## Bos taurus Apoptotic chromatin condensation inducer 1 (ACIN1)

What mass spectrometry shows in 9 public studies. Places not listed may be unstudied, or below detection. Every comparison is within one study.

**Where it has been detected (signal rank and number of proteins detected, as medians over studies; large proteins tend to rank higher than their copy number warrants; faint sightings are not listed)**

* MDBK cells	#350 of 3100 (1 study)
* testis	#420 of 4400 (1 study)
* MDBK cells (Bos taurus with Caprine alphaherpesvirus 1)	#380 of 3100 (1 study)
* anterior pituitary	#1100 of 3800 (1 study)
* arcuate nucleus	#1300 of 4300 (1 study)
* blastocyst	#1100 of 2200 (2 studies, 1000 to 1100)
* cumulus cells	#1300 of 2100 (1 study)
* rumen epithelium	#1800 of 3000 (1 study)
* kidney	#2800 of 5200 (1 study)